## Positive-mode lipids of CD11b+ bone marrow myeloid cells from 3-week-old male mice born to regular-diet mothers

In this mouse model of maternal obesity, FVB/NJ dams were fed a high-fat diet or a regular chow before and during pregnancy and lactation, and the offspring were weaned onto regular chow. This sample comes from male offspring of regular-diet mothers at three weeks of age. CD11b+ myeloid cells were enriched from flushed femoral marrow with magnetic beads, and their lipids were analysed by LC-MS/MS in positive ion mode.

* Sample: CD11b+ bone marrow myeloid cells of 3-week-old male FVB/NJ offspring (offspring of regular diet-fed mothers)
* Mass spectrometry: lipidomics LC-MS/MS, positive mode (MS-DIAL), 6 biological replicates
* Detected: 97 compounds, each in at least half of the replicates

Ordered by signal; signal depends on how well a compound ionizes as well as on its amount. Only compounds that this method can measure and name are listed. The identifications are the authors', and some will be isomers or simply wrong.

* PC O-16:0_16:0
* PC O-16:0_18:2
* PC 18:1_18:1
* PC 16:0_18:2
* PC 16:0_18:1
* PC O-18:0_18:2
* PC O-18:1_18:2
* PC 18:1_18:2
* PC O-16:0_20:4
* PC 16:0_20:4
* PC O-16:0_16:1
* PC 18:0_20:4
* PC O-18:0_16:0
* PC 16:0_20:1
* PC O-18:0_18:1
* PC O-16:0_14:0
* PC 18:2_20:2
* PC 18:2_18:2
* PC 18:1_20:4
* CAR 16:0
* PC 16:0_18:0
* PC O-20:0_18:2
* LPC 18:0
* PC O-18:2_18:2
* PC O-16:0_15:0
* TG 16:0_18:1_18:1
* PC 16:1_18:2
* TG 18:1_18:1_18:2
* TG 18:1_18:1_18:1
* TG 16:0_18:1_18:2
* TG 18:1_18:2_18:2
* TG 16:0_18:2_18:2
* TG 16:0_16:1_18:1
* TG 18:2_18:2_18:2
* TG 16:0_16:0_18:1
* LPC 18:2
* PC O-17:0_18:2
* DG 16:0_16:0
* PC O-17:0_16:0
* LPC 18:1
* DG 18:0_18:2
* DG 16:0_18:1
* TG 14:0_16:0_18:1
* TG 16:0_16:0_16:0
* DG 16:0_18:0
* CAR 18:1
* TG 16:0_18:0_18:1
* TG 12:0_16:0_18:1
* TG 18:0_18:1_18:1
* TG 14:0_16:1_18:1
* DG 16:0_18:2
* LPC 20:4
* TG 14:0_16:0_16:0
* DG 18:1_18:2
* CE 18:1
* Cer 18:1;O2/24:1
* DG 18:0_20:4
* CE 18:2
* TG 15:0_16:0_16:0
* Cer 18:1;O2/16:0
* LPC 15:0
* TG 16:0_16:0_18:0
* DG 18:0_18:0
* TG 14:0_15:0_16:0
* TG 15:0_16:0_16:1
* SM 15:1;O2/18:0
* TG 16:0_16:1_18:2
* DG 18:0_18:1
* TG 14:0_14:0_16:0
* TG 15:0_16:0_18:1
* CE 20:4
* TG 10:0_16:0_18:1
* Cer 18:1;O2/24:0
* TG 14:0_15:0_16:1
* TG 18:0_18:1_20:3
* CAR 18:0
* TG 18:1_18:2_20:4
* CE 22:6
* TG 15:0_16:0_18:0
* TG 16:0_16:1_17:1
* SM 14:1;O2/18:0
* TG 16:0_18:0_18:0
* TG 12:0_14:0_16:0
* CE 20:3
* MG 18:0
* Cer 18:1;2O/24:2
* TG 8:0_16:0_18:1
* Cer 18:1;O2/22:0
* TG 10:0_14:0_16:0
* TG 18:0_20:1_18:2
* TG 18:1_18:1_22:4
* TG 16:0_18:2_22:6
* LPC 22:6
* SM 18:1;O2/18:1
* CE 20:5
* TG 8:0_14:0_18:1
* LPC 19:0

Ether-linked phosphatidylcholines such as PC O-16:0_16:0 and PC O-16:0_18:2 rank alongside ordinary diacyl PCs near the top, as expected for granulocyte-rich myeloid cells. Triacylglycerols with common 16- and 18-carbon chains appear at lower intensity, together with acylcarnitines and cholesteryl esters. Signal strength varies by lipid class, so cross-class rankings are approximate.